# Chlorocebus sabaeus CAMLG (Calcium signal-modulating cyclophilin ligand)

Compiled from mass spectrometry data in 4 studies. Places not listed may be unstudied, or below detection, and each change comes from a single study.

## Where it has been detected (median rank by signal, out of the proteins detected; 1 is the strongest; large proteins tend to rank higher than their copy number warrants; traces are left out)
- Vero E6 cells | no. 2100 of 6100 (1 study)
- Vero E6 cells (Chlorocebus sabaeus with Severe acute respiratory syndrome coronavirus 2) | no. 2800 of 4400 (3 studies, 2300 to 3000)
- COS-7 cells | no. 4100 of 7900 (1 study)